## Cavia porcellus RPS11 – Ribosomal_S17_N domain-containing protein

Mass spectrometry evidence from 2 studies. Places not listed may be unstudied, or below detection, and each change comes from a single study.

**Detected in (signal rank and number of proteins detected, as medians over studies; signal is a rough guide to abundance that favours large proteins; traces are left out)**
• sclera	#460 of 6100 (1 study)
• retina	#550 of 6600 (1 study)
• choroid	#730 of 6700 (1 study)

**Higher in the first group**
• aortic constriction plus isoproterenol heart failure vs sham control [left ventricle free wall of guinea pig hearts]: 1.3x (n=4)